## ORC1 – Origin recognition complex subunit 1, Homo sapiens

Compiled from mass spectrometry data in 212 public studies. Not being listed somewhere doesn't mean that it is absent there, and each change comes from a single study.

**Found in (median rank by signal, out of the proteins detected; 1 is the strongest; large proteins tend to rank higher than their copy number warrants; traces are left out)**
BJ-5ta cells; #1300 of 6400 (1 study)
KYSE-270 cells; #2000 of 8300 (1 study)
D283 Med cells; #2700 of 9600 (1 study)
cervical squamous cell carcinoma cells; #2400 of 6300 (1 study)
fibroblasts (Homo sapiens with Human betaherpesvirus 5); #2600 of 6900 (1 study)
HaCaT cells (Homo sapiens with Human alphaherpesvirus 1); #2400 of 5800 (1 study)
naive pluripotent stem cells; #2100 of 4300 (1 study)
CD4+ T cells; #2900 of 7700 (2 studies, 1900 to 3800)
1321N1 cells; #3500 of 11000 (1 study)
NCI-H660 cells; #3300 of 9500 (1 study)
NCI-H1568 cells; #3000 of 7200 (1 study)
cultured cancer cells; #3300 of 8300 (1 study)
PEO1 cells; #2800 of 6300 (1 study)
U937 cells; #3100 of 7300 (1 study)
A375R cells; #2800 of 5600 (1 study)
RC-K8 cells; #3300 of 7800 (1 study)
iPSC-derived cardiomyocytes; #3900 of 11000 (1 study)
OV231 cells; #3200 of 7200 (1 study)
SK-MEL-28 cells; #4000 of 11000 (1 study)
MIA PaCa-2 cells; #3400 of 7800 (2 studies, 2600 to 4200)
trophectoderm-like cells; #3600 of 8600 (1 study)
HL-60 cells; #2700 of 4600 (2 studies, 2400 to 3100)
A549 cells (Homo sapiens with Simian adenovirus Y25 with Severe acute respiratory syndrome coronavirus 2); #3200 of 6400 (1 study)
OCI-Ly1 cells; #3600 of 7900 (1 study)
MDA-MB-468 cells; #3800 of 8800 (2 studies, 3800 to 3900)
K562 cells; #3400 of 6900 (12 studies, middle half 2800 to 3900)
MM.1S cells; #3400 of 6900 (2 studies, 3300 to 3600)
NALM-6 cells; #3700 of 8100 (1 study)
OE33 cells; #3100 of 5500 (1 study)
A375 cells; #3800 of 8000 (4 studies, 320 to 4700)
SK-MEL-2 cells; #3400 of 6600 (1 study)
LS180 cells; #4500 of 11000 (1 study)
HFFF2 cells (Homo sapiens with Human betaherpesvirus 5); #3500 of 6800 (1 study)
JJN-3 cells; #4000 of 8400 (1 study)
MD55A3 cells; #3800 of 7700 (1 study)
BT-549 cells; #3800 of 7500 (1 study)
RPMI-8226 cells; #3500 of 6200 (2 studies, 2600 to 4300)
HCT116 cells; #3700 of 7200 (11 studies, middle half 2700 to 3900)
Burkitt lymphoma tumor; #3100 of 4900 (1 study)
TIG-3 cells; #3700 of 6700 (1 study)
KG-1 cells; #3600 of 6000 (1 study)
A549 cells (Homo sapiens with Human adenovirus C serotype 5); #3400 of 5600 (1 study)
A549 cells; #3900 of 7300 (9 studies, middle half 3400 to 5300)
MDA-MB-231 cells; #4000 of 7700 (3 studies, 3200 to 6000)
PC-3 cells; #4400 of 9000 (1 study)
A549-hACE2 cells (Homo sapiens with Severe acute respiratory syndrome coronavirus 2); #3800 of 6700 (1 study)
THP-1 cells; #3700 of 6200 (4 studies, 2400 to 4700)
Huh7 cells (Homo sapiens with SARS coronavirus); #3800 of 6500 (1 study)
LNCaP cells; #4400 of 8800 (1 study)
T-ALL cells; #4100 of 7500 (1 study)
embryonic stem cells; #3900 of 6900 (3 studies, 2900 to 5200)
SNU-C5 cells (Homo sapiens with Escherichia coli); #4600 of 9100 (1 study)
Huh7 cells (Homo sapiens with MERS coronavirus); #4000 of 6900 (1 study)
PSN1 cells; #4500 of 8900 (1 study)
MOLM-13 cells; #3900 of 6600 (2 studies, 2500 to 5400)
cancer cell lines; #3900 of 6600 (1 study)
N/TERT-1 keratinocytes; #4000 of 6900 (1 study)
CD8+ CAR-T cells; #3900 of 6400 (1 study)
cultured breast cell line; #4000 of 6900 (1 study)
A549-hACE2 cells; #4000 of 6700 (1 study)
Flp-In T-REx 293 cells; #4400 of 8300 (1 study)
SNU-C5 cells; #4300 of 8000 (1 study)
HepG2 cells; #4500 of 8200 (1 study)
Huh7 cells; #4900 of 9800 (3 studies, 4000 to 6300)
RKO cells; #4000 of 6500 (2 studies, 3900 to 4000)
CD4+ CAR-T cells; #3500 of 5100 (1 study)
MCF7 cells; #4400 of 8000 (5 studies, 3200 to 5200)
embryoid bodies; #4900 of 9500 (1 study)
MV4-11 cells; #4600 of 8400 (2 studies, 3500 to 5600)
LM2 cells; #4300 of 7400 (1 study)
THP-1 macrophages (Homo sapiens with Vaccinia virus); #4300 of 7200 (1 study)
OV81.2 cells; #4300 of 7200 (1 study)
NCI-H929 cells; #4700 of 8500 (1 study)
Jurkat cells; #4700 of 8400 (2 studies, 3200 to 6100)
U2OS cells; #4400 of 7400 (7 studies, 61 to 5500)
HEK293 cells; #4700 of 8400 (10 studies, middle half 4200 to 5200)
Merkel cell carcinoma xenograft tumor (Homo sapiens with Mus musculus); #5300 of 11000 (1 study)
prostate cancer cells; #4700 of 8400 (2 studies, 4000 to 5400)
fibroblasts; #4500 of 7500 (2 studies)
THP-1 macrophages; #4400 of 7100 (1 study)
22Rv1 cells; #4500 of 7300 (1 study)
A673 cells; #4200 of 6300 (1 study)
induced pluripotent stem cells; #4700 of 7900 (8 studies, middle half 3800 to 5000)
fibroblasts (Homo sapiens with Murine respirovirus); #4500 of 7300 (1 study)
H460 cells; #4300 of 6500 (1 study)
HEL92.1.7 cells; #4100 of 5800 (1 study)
renal proximal tubular epithelial cells (Homo sapiens with BK polyomavirus); #4600 of 7500 (1 study)
LS174T cells; #4100 of 6000 (1 study)
HT-29 cells; #4500 of 7100 (2 studies, 4500 to 4600)
A549-ACE2 cells (Homo sapiens with Severe acute respiratory syndrome coronavirus 2); #4300 of 6300 (1 study)
foreskin fibroblasts; #5200 of 9000 (1 study)
K029A cells; #4400 of 6600 (1 study)
293T cells; #4800 of 7600 (1 study)
HAP1 cells; #4700 of 7400 (4 studies, 3900 to 6600)
SW480 cells; #4400 of 6400 (4 studies, 3500 to 6200)
HaCaT cells; #5100 of 8400 (3 studies, 2400 to 6600)
LP-1 cells; #5000 of 8100 (1 study)
293T cells (Homo sapiens with Severe acute respiratory syndrome coronavirus 2); #4900 of 7600 (1 study)
OVCAR-3 cells; #5300 of 8700 (2 studies, 4500 to 6100)
HT-1080 cells; #5200 of 8500 (2 studies, 5200 to 5300)
KCNR cells; #5300 of 8700 (1 study)
LPS141 cells; #5200 of 8200 (1 study)
OPM-2 cells; #5200 of 8100 (1 study)
SH-SY5Y cells; #5600 of 9500 (2 studies, 5500 to 5700)
renal proximal tubular epithelial cells; #5000 of 7500 (1 study)
HMC3 cells; #5200 of 8100 (2 studies, 5100 to 5300)
HEK293T cells; #5100 of 7500 (6 studies, 4200 to 6000)
SW1463 cells; #5500 of 8600 (1 study)
NCI-H2030 cells; #5300 of 7900 (1 study)
LS1034 cells; #5300 of 7900 (1 study)
MEG-01 cells; #5100 of 7400 (1 study)
PANC-1 cells; #5400 of 8200 (2 studies, 5000 to 5900)
SK-MEL-147 cells; #5400 of 8000 (1 study)
BLM cells; #5400 of 7700 (1 study)
MEL202 R625G-DEG cells; #5500 of 7900 (1 study)
T-REx-293 cells; #6200 of 8900 (1 study)

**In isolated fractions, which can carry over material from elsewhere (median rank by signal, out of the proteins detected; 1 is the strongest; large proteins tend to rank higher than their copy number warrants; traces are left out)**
H1299 cells, nuclear inclusions; #840 of 3300 (1 study)
U2OS cells, nucleus; #910 of 3100 (1 study)
RPE1 cells, chromatin; #1200 of 4600 (1 study)
U2OS cells, chromatin; #1200 of 4400 (2 studies, 880 to 1600)

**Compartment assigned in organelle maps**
nucleus; NCI-H1975 cells, NCI-H2009 cells, NCI-H727 cells, Flp-In 293 cells, HEK293 cells
nucleus, including nucleolus; HCC827 cells, U251 cells

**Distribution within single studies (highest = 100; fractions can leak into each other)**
KYSE-270 cells 100, SU.86.86 cells 8, COR-L24 cells 5
HCT116 cells 100, U2OS cells 65, RPE1 cells 51, HEK293T cells 50
fractions of neural stem cells: nucleus 100, whole 23, cytosol 7

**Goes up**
A922500 (DGAT1 inhibitor, 72 h) vs untreated, in human A375 melanoma cells: 1.5-fold (n=3)
EBV infection (2 days) vs uninfected, in primary B cells isolated from human peripheral blood and cultured: 2-fold (n=3)
EBV infection (4 days) vs uninfected, in primary B cells isolated from human peripheral blood and cultured: 4.1-fold (n=3)
EBV infection (7 days) vs uninfected, in primary B cells isolated from human peripheral blood and cultured: 3.4-fold (n=3)
EBV infection (14 days) vs uninfected, in primary B cells isolated from human peripheral blood and cultured: 3.1-fold (n=3)
EBV infection (28 days) vs uninfected, in primary B cells isolated from human peripheral blood and cultured: 4.2-fold (n=3)
covalent PIN1 inhibitor CL41 vs DMSO, in cultured human cells: 1.4-fold (n=2)
covalent PIN1 inhibitor CL71 vs DMSO, in cultured human cells: 1.3-fold (n=2)
covalent PIN1 inhibitor CL74 vs DMSO, in cultured human cells: 1.3-fold (n=2)
5 µM FRB44 vs untreated, in patient-derived GNS166 glioma stem cells cultured as adherent neural stem cell cultures: 1.5-fold (n=4)
5 µM FRB56 vs untreated, in patient-derived GNS166 glioma stem cells cultured as adherent neural stem cell cultures: 1.8-fold (n=4)
MLN4924 (2 µM, 6 h) vs DMSO, in human HEK293T cells: 2-fold (n=3)
MLN4924 (2 µM, 24 h) vs DMSO, in human HEK293T cells: 3.7-fold (n=3)
chronic heat stress 39 °C for 4 days vs 37 °C, wild type, in human HEK293T cells: 1.6-fold (n=3)
HCMV infection (48 h) vs mock, in wild-type cells, in human HFF-1 foreskin fibroblasts: quantified only in WT HCMV 48h (n=4)
Torin2 (24 h) vs DMSO, in human HMC3 microglial cells: 2.5-fold (n=3)
6 h (S phase) vs 0 h after release from palbociclib arrest, in human hTERT-RPE-1 cells synchronised with palbociclib: 1.3-fold (n=2)
day 10 of neuronal differentiation vs undifferentiated iPSCs, in human KOLF2.1J iPSCs differentiated into neurons in culture: 1.6-fold (n=5)
day 7 of differentiation vs day 0 iPSCs, in human Ff-I01 iPSCs differentiated into hepatocyte-like cells in 2D culture: 2.1-fold (n=3)
day 9 of differentiation vs day 0 iPSCs, in human Ff-I01 iPSCs differentiated into hepatocyte-like cells in 2D culture: 1.4-fold (n=3)
activation for 18 h vs unstimulated, in human Jurkat T cells: 2.5-fold (n=3)
large cell neuroendocrine carcinoma vs adenocarcinoma, in early-stage non-small cell lung cancer tumours: 1.7-fold (n=10)
hydroxychloroquine vs water control, in human MIA PaCa-2 pancreatic cancer cells: quantified only in HCQ (n=3)
3 nM carfilzomib (16 h) vs DMSO, in human OPM2 multiple myeloma cells: 1.4-fold (n=3)
PRLX-93936 (500 nM, 10 h) vs DMSO, in human PANC-1 pancreatic cancer cells: 1.6-fold (n=3)
DYRK1A inhibitor SM13797 (12 h) vs DMSO, in human THP-1 cells: 1.3-fold (n=3)

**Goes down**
riboflavin-deficient vs 1 µM riboflavin medium, 96 h, in human A375 melanoma cells: 1.5-fold (n=5)
bleomycin (60 ug/mL, 72 h) vs DMSO control, in human A549 lung adenocarcinoma cells: 2.8-fold (n=5)
cortical organoids (IDMA medium) vs undifferentiated iPSCs, in 10-week cortical organoids differentiated from human induced pluripotent stem cells vs human induced pluripotent stem cells (UCLiOO017-A-1 line): quantified only in iPSC (n=3)
gefitinib-resistant HCC827/GR vs parental HCC827, in human HCC827 lung adenocarcinoma cells: 7.9-fold (n=3)
PHD2 and GSTP1 double knockout vs control, in human HT29 colorectal cancer cells: 1.7-fold (n=3)
replicative senescent vs proliferative, in NP-40-insoluble fraction of human IMR90 lung fibroblasts: 2-fold (n=4)
replicative senescent vs proliferative, both ATP-supplemented, in NP-40-insoluble fraction of human IMR90 lung fibroblasts: 2.1-fold (n=4)
Inflachromene (5 days) vs untreated, in proliferative early-passage human IMR90 lung fibroblasts: quantified only in untreated (n=3)
serum starvation (0.01% FBS, 1 day) vs complete medium, in proliferative early-passage human IMR90 lung fibroblasts: 1.5-fold (n=3)
replicative senescence vs proliferative, in human IMR90 lung fibroblasts: 1.6-fold (n=4)
replicative senescence vs proliferative, both treated with 8 uM Bortezomib for 4 h, in human IMR90 lung fibroblasts: 2-fold (n=4)
Ngn2-induced neurons (18 days) vs hiPSCs, in human hiPSC-derived Ngn2-induced neurons vs human hiPSCs: 2.8-fold (n=2)
day 7 of neuronal induction vs undifferentiated iPSCs, in human iPSC-derived cells carrying doxycycline-inducible NGN2, cultured feeder-free: quantified only in iPSC (n=3)
day 14 of neuronal induction vs undifferentiated iPSCs, in human iPSC-derived cells carrying doxycycline-inducible NGN2, cultured feeder-free: quantified only in iPSC (n=3)
day 17 of differentiation vs day 0, in human induced pluripotent stem cells differentiated into keratinocytes in culture: 3.6-fold (n=5)
day 3 vs day 0 of doxycycline-induced NGN3 differentiation, in human NGN3-inducible iPSC-derived neurons (NGN3m line) differentiated in culture: quantified only in Day 0 (n=3)
day 21 of differentiation vs day 0 iPSCs, in human Ff-I01 iPSCs differentiated into hepatocyte-like cells in 2D culture: 1.8-fold (n=3)
palbociclib (7 days) vs DMSO, in serum-containing medium, in human MDA-MB-231 breast cancer cells: 1.6-fold (n=2)
palbociclib (7 days) vs DMSO, serum-free medium for the last 24 h, in human MDA-MB-231 breast cancer cells: 1.6-fold (n=3)
radioresistant OE33R vs parental radiosensitive OE33P, in human OE33 oesophageal adenocarcinoma cells: 1.6-fold (n=4)
RMC-7977 (24 h) vs DMSO, in human PANC-1 pancreatic cancer cells: 1.7-fold (n=3)
RMC-7977 (168 h) vs DMSO, in human PANC-1 pancreatic cancer cells: 2.4-fold (n=3)
500 nM brequinar (24 h) vs DMSO, in human PaTu-8902 pancreatic cancer cells: 1.4-fold (n=3)
5 uM brequinar (24 h) vs DMSO, in human PaTu-8902 pancreatic cancer cells: 1.7-fold (n=3)
500 nM brequinar (7 days) vs DMSO, in human PaTu-8902 pancreatic cancer cells: 2.3-fold (n=3)
5 uM brequinar (7 days) vs DMSO, in human PaTu-8902 pancreatic cancer cells: 2.9-fold (n=3)
PC3 prostate cancer cells vs benign RWPE-1 cells, both in MEM, in human PC3 prostate cancer cells vs human RWPE-1 benign prostate epithelial cells: 1.9-fold (n=3)
day 3 vs day 0 of neuronal induction, 2D culture, in human ReNcell neural stem cells differentiated into neurons: 1.7-fold (n=2)
day 8 vs day 0 of neuronal induction, 2D culture, in human ReNcell neural stem cells differentiated into neurons: 2.2-fold (n=2)
day 18 vs day 0 of neuronal induction, 2D culture, in human ReNcell neural stem cells differentiated into neurons: 1.7-fold (n=2)
differentiation for 10 days vs undifferentiated, wild type, in human SH-SY5Y neuroblastoma cells: 2.6-fold (n=3)
TBXT-inhibiting DARPin D4 vs control DARPin E3_5, both with non-targeting sgRNA, in human UM-Chor1 chordoma cells expressing Cas9: 1.7-fold (n=3)

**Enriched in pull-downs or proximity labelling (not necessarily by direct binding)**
anti-IGF2BP3 pull-down vs control IgG, DMSO vehicle, in anti-IGF2BP3 or control IgG immunoprecipitates from human HCT116 cells: quantified only in IGF2BP3 DMSO (n=3)
anti-IGF2BP3 pull-down with RNase wash vs control IgG, DMSO vehicle, in anti-IGF2BP3 or control IgG immunoprecipitates from human HCT116 cells: quantified only in IGF2BP3 DMSO RNase (n=3)
His6-Max pull-down vs His6-GFP control pull-down, in His6-tagged bait pull-downs on m-IMAC columns from human MCF-7 cell lysate: 3-fold (n=3, technical repeats)
EVI1 IP vs IgG IP, in 4x PLDLS cells, in anti-EVI1 immunoprecipitates from nuclear lysates of human MUTZ3 cells vs IgG control immunoprecipitates from nuclear lysates of human MUTZ3 cells: quantified only in EVI1 IP PLDLS (n=3)
EZH2 ProtA-TurboID vs IgG control, after DMSO, in human NCI-H69 small cell lung cancer cells: 2.9-fold (n=3)
TRF2 ChIP vs IgG ChIP, in anti-telomere-factor ChIP pull-downs of crosslinked chromatin from human U2OS cells: quantified only in TRF2 ChIP (n=4)
telomere-targeting sgRNA vs GAL4 control sgRNA, in dCas9-GFP pull-downs of crosslinked chromatin from human U2OS cells: 2.3-fold (n=4)
TRF2 ChIP vs IgG ChIP, in anti-TRF2 ChIP from crosslinked human U2OS cells vs anti-IgG ChIP from crosslinked human U2OS cells: quantified only in TRF2 ChIP (n=4)
H3K9me3-targeted ProtA-Turbo vs IgG-targeted control, in streptavidin pull-downs after antibody-targeted ProtA-Turbo biotinylation in human U937 cells: 4-fold (n=3)

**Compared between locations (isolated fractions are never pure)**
nucleus vs cytosol, resting cells, in Homo sapiens CD4+ T cells: 9.6-fold higher (n=3)
foreskin fibroblasts vs HS980 embryonic stem cells, in Homo sapiens: 1.4-fold lower (n=3)
nuclear vs cytoplasmic fraction, mock-infected, in Homo sapiens foreskin fibroblasts: quantified only in Nucleus mock (n=3)
nucleus vs whole cell input, in human neural stem cells: 3.8-fold higher (n=4)
nucleus vs cytosol, in human neural stem cells: 14-fold higher (n=4)

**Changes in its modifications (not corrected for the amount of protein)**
S199 phosphorylation (Q13415): 30 min anti-IgM stimulation vs unstimulated, both with DMSO solvent, in human BL-2 Burkitt lymphoma cells: 1.3-fold lower (n=2)
S199 phosphorylation (Q13415): 10% serum (10 min) vs untreated, in human cardiac myocytes (HCM) in culture: 1.6-fold lower (n=4)
S199 phosphorylation (Q13415): MRTX1257 (24 h) vs DMSO, in human NCI-H358 lung cancer cells: 2-fold lower (n=4)
S199 phosphorylation (Q13415): MRTX1257 (24 h) vs DMSO, in human MIA PaCa-2 pancreatic cancer cells: 1.7-fold lower (n=4)
S199 phosphorylation (Q13415): vvDD-IL2 vaccinia virus infection vs mock, in human PANC-1 pancreatic carcinoma cells: 1.7-fold lower (n=4)
S199 phosphorylation (Q13415): copanlisib (24 h) vs vehicle control (24 h), in human pancreatic ductal adenocarcinoma cells: 2.2-fold lower (n=3)
S199 phosphorylation (Q13415): copanlisib plus subasumstat (24 h) vs vehicle control (24 h), in human pancreatic ductal adenocarcinoma cells: 2.4-fold lower (n=3)
S199 phosphorylation (Q13415): okadaic acid vs untreated, in human retinal pigment epithelial cells: 1.3-fold lower (n=3)
S199 phosphorylation (Q13415): 4 days vs 0 min of differentiation, in human pluripotent stem cells differentiating into cerebral organoids: 1.3-fold lower (n=4)
S199 phosphorylation (Q13415): 8 days vs 0 min of differentiation, in human pluripotent stem cells differentiating into cerebral organoids: 1.4-fold lower (n=4)
S199 phosphorylation (Q13415): LB-100 (4 µM, 12 h) vs untreated, in human SW-480 colorectal adenocarcinoma cells: 1.8-fold lower (n=4)
S258 phosphorylation (Q13415): 30 min anti-IgM stimulation vs unstimulated, both with DMSO solvent, in human BL-2 Burkitt lymphoma cells: 1.3-fold lower (n=2)
S258 phosphorylation (Q13415): 10% serum (10 min) vs untreated, in human MIA PaCa-2 cells: 14-fold lower (n=4)
S258 phosphorylation (Q13415): vvDD-IL2 vaccinia virus infection vs mock, in human PANC-1 pancreatic carcinoma cells: 1.3-fold lower (n=4)
S273 phosphorylation (Q13415): HBSS starvation (1 h) vs fed DMEM, in human A549 cells: 2.2-fold lower (n=6)
S273 phosphorylation (Q13415): 10% serum (10 min) vs untreated, in human DLD-1 cells: 3.3-fold lower (n=4)
S273 phosphorylation (Q13415): orthochromatic stage vs polychromatophilic stage, in FACS-sorted erythroid cells from in vitro differentiation of human CD34+ hematopoietic stem and progenitor cells: 4.6-fold lower (n=4)
S273 phosphorylation (Q13415): MRTX1257 (24 h) vs DMSO, in human NCI-H358 lung cancer cells: 3.1-fold lower (n=4)
S273 phosphorylation (Q13415): 10% serum (10 min) vs untreated, in human HaCaT cells: 3.5-fold lower (n=4)
S273 phosphorylation (Q13415): Salmonella infection (30 min) vs uninfected, in human HCT116 cells: 2.5-fold lower (n=3)
S273 phosphorylation (Q13415): Salmonella infection (2 h) vs uninfected, in human HCT116 cells: 2.4-fold lower (n=3)
S273 phosphorylation (Q13415): PPP1R9B knockout vs parental cells, in human MDA-MB-231 breast cancer cells: 3.9-fold higher (n=3)
S273 phosphorylation (Q13415): 10% serum (10 min) vs untreated, in human MIA PaCa-2 cells: 2.5-fold lower (n=4)
S273 phosphorylation (Q13415): 10% serum (10 min) vs untreated, in human ML-1 cells: 14-fold lower (n=4)
S273 phosphorylation (Q13415): vvDD-IL2 vaccinia virus infection vs mock, in human PANC-1 pancreatic carcinoma cells: 2-fold lower (n=4)
S273 phosphorylation (Q13415): copanlisib plus subasumstat (24 h) vs vehicle control (24 h), in human pancreatic ductal adenocarcinoma cells: 2.6-fold lower (n=3)
S273 phosphorylation (Q13415): 4 days vs 0 min of differentiation, in human pluripotent stem cells differentiating into cerebral organoids: 2.1-fold lower (n=4)
S273 phosphorylation (Q13415): 8 days vs 0 min of differentiation, in human pluripotent stem cells differentiating into cerebral organoids: 2.1-fold lower (n=4)
S273 phosphorylation (Q13415): 10 µM ALGERNON (72 h) vs untreated, in human U251 glioblastoma cells: 2.4-fold higher (n=4)
S287 phosphorylation (Q13415): 30 min anti-IgM stimulation vs unstimulated, both with DMSO solvent, in human BL-2 Burkitt lymphoma cells: 1.8-fold lower (n=2)
S287 phosphorylation (Q13415): MRTX1257 (24 h) vs DMSO, in human NCI-H358 lung cancer cells: 2-fold lower (n=4)
S287 phosphorylation (Q13415): MRTX1257 (24 h) vs DMSO, in human MIA PaCa-2 pancreatic cancer cells: 2.1-fold lower (n=4)
S287 phosphorylation (Q13415): vvDD-IL2 vaccinia virus infection vs mock, in human PANC-1 pancreatic carcinoma cells: 1.5-fold lower (n=4)
S287 phosphorylation (Q13415): copanlisib (24 h) vs vehicle control (24 h), in human pancreatic ductal adenocarcinoma cells: 3.9-fold lower (n=3)
S287 phosphorylation (Q13415): copanlisib plus subasumstat (24 h) vs vehicle control (24 h), in human pancreatic ductal adenocarcinoma cells: 3.3-fold lower (n=3)
S287 phosphorylation (Q13415): DYRK1A(WT)-SFB overexpression vs parental, in human RPE-1 retinal pigment epithelial cells: 4.1-fold lower (n=4)
S287 phosphorylation (Q13415): kinase-dead DYRK1A(K188R)-SFB vs wild-type DYRK1A-SFB overexpression, in human RPE-1 retinal pigment epithelial cells: 5.6-fold higher (n=4)
S287 phosphorylation (Q13415): 1 day vs 0 min of differentiation, in human pluripotent stem cells differentiating into cerebral organoids: 1.3-fold lower (n=4)
S287 phosphorylation (Q13415): 4 days vs 0 min of differentiation, in human pluripotent stem cells differentiating into cerebral organoids: 2.4-fold lower (n=4)
S287 phosphorylation (Q13415): 8 days vs 0 min of differentiation, in human pluripotent stem cells differentiating into cerebral organoids: 2.5-fold lower (n=4)
S287 phosphorylation (Q13415): ionizing irradiation vs untreated, RNA-Bee lysis, in human U2OS osteosarcoma cells: 2.5-fold lower (n=3)
S311 phosphorylation (Q13415): brigatinib (2.5 µM, 24 h) vs untreated, in human OVCAR-8 ovarian cancer cells: 1.9-fold higher (n=3)
S311 phosphorylation (Q13415): vvDD-IL2 vaccinia virus infection vs mock, in human PANC-1 pancreatic carcinoma cells: 2.5-fold lower (n=4)
S311 phosphorylation (Q13415): USP7 inhibitor (4 h) vs untreated, in human retinal pigment epithelial cells: 1.4-fold lower (n=2)
S311 phosphorylation (Q13415): okadaic acid vs untreated, in human retinal pigment epithelial cells: 1.5-fold lower (n=3)
S311 phosphorylation (Q13415): 4 days vs 0 min of differentiation, in human pluripotent stem cells differentiating into cerebral organoids: 2-fold lower (n=4)
S311 phosphorylation (Q13415): 8 days vs 0 min of differentiation, in human pluripotent stem cells differentiating into cerebral organoids: 2.4-fold lower (n=4)
S374 phosphorylation (Q13415): vvDD-IL2 vaccinia virus infection vs mock, in human PANC-1 pancreatic carcinoma cells: 1.4-fold lower (n=4)
S403 phosphorylation (Q13415): HBSS starvation (1 h) vs fed DMEM, in human A549 cells: 1.6-fold lower (n=6)
S446 phosphorylation (Q13415): vvDD-IL2 vaccinia virus infection vs mock, in human PANC-1 pancreatic carcinoma cells: 1.3-fold lower (n=4)
S850 phosphorylation (Q13415): additional 10% serum (10 min) vs untreated, in human SU-DHL-4 cells: 2.7-fold higher (n=4)
T203 phosphorylation (Q13415): 30 min anti-IgM stimulation vs unstimulated, both with DMSO solvent, in human BL-2 Burkitt lymphoma cells: 1.5-fold lower (n=2)
T203 phosphorylation (Q13415): vvDD-IL2 vaccinia virus infection vs mock, in human PANC-1 pancreatic carcinoma cells: 1.7-fold lower (n=4)
T224 and/or T230 phosphorylation (Q13415): 10 µM ALGERNON (72 h) vs untreated, in human U251 glioblastoma cells: 1.6-fold higher (n=4)
T230 phosphorylation (Q13415): orthochromatic stage vs polychromatophilic stage, in FACS-sorted erythroid cells from in vitro differentiation of human CD34+ hematopoietic stem and progenitor cells: 4.1-fold lower (n=4)
T230 phosphorylation (Q13415): vvDD-IL2 vaccinia virus infection vs mock, in human PANC-1 pancreatic carcinoma cells: 1.9-fold lower (n=4)
T230 phosphorylation (Q13415): copanlisib (24 h) vs vehicle control (24 h), in human pancreatic ductal adenocarcinoma cells: 2.3-fold lower (n=3)
T230 phosphorylation (Q13415): copanlisib plus subasumstat (24 h) vs vehicle control (24 h), in human pancreatic ductal adenocarcinoma cells: 2.2-fold lower (n=3)
T230 phosphorylation (Q13415): 4 days vs 0 min of differentiation, in human pluripotent stem cells differentiating into cerebral organoids: 1.5-fold lower (n=4)
T230 phosphorylation (Q13415): 8 days vs 0 min of differentiation, in human pluripotent stem cells differentiating into cerebral organoids: 1.6-fold lower (n=4)
T304 phosphorylation (Q13415): brigatinib (2.5 µM, 24 h) vs untreated, in human OVCAR-8 ovarian cancer cells: 1.7-fold higher (n=3)
T337 phosphorylation (Q13415): vvDD-IL2 vaccinia virus infection vs mock, in human PANC-1 pancreatic carcinoma cells: 1.5-fold lower (n=4)
T337 phosphorylation (Q13415): 4 days vs 0 min of differentiation, in human pluripotent stem cells differentiating into cerebral organoids: 2.3-fold lower (n=4)
T337 phosphorylation (Q13415): 8 days vs 0 min of differentiation, in human pluripotent stem cells differentiating into cerebral organoids: 2.2-fold lower (n=4)
T375 phosphorylation (Q13415): MRTX1257 (24 h) vs DMSO, in human NCI-H358 lung cancer cells: 1.6-fold lower (n=4)
T375 phosphorylation (Q13415): vvDD-IL2 vaccinia virus infection vs mock, in human PANC-1 pancreatic carcinoma cells: 1.4-fold lower (n=4)
T375 phosphorylation (Q13415): copanlisib plus subasumstat (24 h) vs vehicle control (24 h), in human pancreatic ductal adenocarcinoma cells: 2-fold lower (n=3)
T375 phosphorylation (Q13415): DYRK1B-SFB overexpression (doxycycline, 36 h) vs DYRK1B control line, in human RPE1 epithelial cells: 1.3-fold lower (n=2)
T375 phosphorylation (Q13415): 4 days vs 0 min of differentiation, in human pluripotent stem cells differentiating into cerebral organoids: 1.6-fold lower (n=4)
T375 phosphorylation (Q13415): 8 days vs 0 min of differentiation, in human pluripotent stem cells differentiating into cerebral organoids: 1.7-fold lower (n=4)
T375 phosphorylation (Q13415): LB-100 (4 µM, 12 h) vs untreated, in human SW-480 colorectal adenocarcinoma cells: 2.8-fold higher (n=4)